## SAFB (Scaffold attachment factor B), Equus caballus

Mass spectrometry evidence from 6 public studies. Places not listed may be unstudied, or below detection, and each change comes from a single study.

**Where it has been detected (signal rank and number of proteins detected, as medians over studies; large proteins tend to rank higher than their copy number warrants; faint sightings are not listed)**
- myofibroblasts — #520 of 3200 (1 study)
- endometrium — #530 of 2000 (1 study)
- superficial digital flexor tendon — #1600 of 4600 (1 study)
- articular cartilage — #1700 of 3000 (1 study)
- deep digital flexor tendon — #2000 of 3900 (1 study)
- right ventricle — #2400 of 4600 (1 study)
- common digital extensor tendon — #2300 of 3800 (1 study)
- left ventricle — #2500 of 4500 (1 study)
- left atrium — #2400 of 3800 (2 studies, 2100 to 2600)
- right atrium — #2700 of 4800 (1 study)

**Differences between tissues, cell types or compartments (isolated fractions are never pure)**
- Equus caballus; superficial digital flexor tendon vs common digital extensor tendon: 1.6× higher (n=19)